Trypanosoma cruzi Tc00.1047053508785.10 Metaxin glutathione S-transferase domain-containing protein

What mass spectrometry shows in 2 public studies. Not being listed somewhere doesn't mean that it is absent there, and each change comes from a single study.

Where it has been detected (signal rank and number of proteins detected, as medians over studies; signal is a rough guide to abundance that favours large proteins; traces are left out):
cultured cells — no. 780 of 3200 (1 study)
epimastigotes — no. 1400 of 7500 (1 study)
amastigotes — no. 1300 of 4700 (1 study)
cultured cells (Trypanosoma cruzi with Rattus norvegicus) — no. 1200 of 3100 (1 study)
trypomastigotes — no. 1400 of 3400 (1 study)

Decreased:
Trypanosoma cruzi Sylvio X10 metacyclic trypomastigotes purified from culture vs Trypanosoma cruzi Sylvio X10 epimastigotes from axenic culture; metacyclic trypomastigotes vs epimastigotes: 1.5-fold (n=4)
Trypanosoma cruzi Sylvio X10 amastigotes purified from infected H9-C2 cardiomyocyte cultures vs Trypanosoma cruzi Sylvio X10 epimastigotes from axenic culture; amastigotes vs epimastigotes: 1.8-fold (n=4)
Trypanosoma cruzi Sylvio X10 cell culture-derived trypomastigotes from infected H9-C2 cardiomyocyte cultures vs Trypanosoma cruzi Sylvio X10 epimastigotes from axenic culture; cell-derived trypomastigotes vs epimastigotes: 2.7-fold (n=4)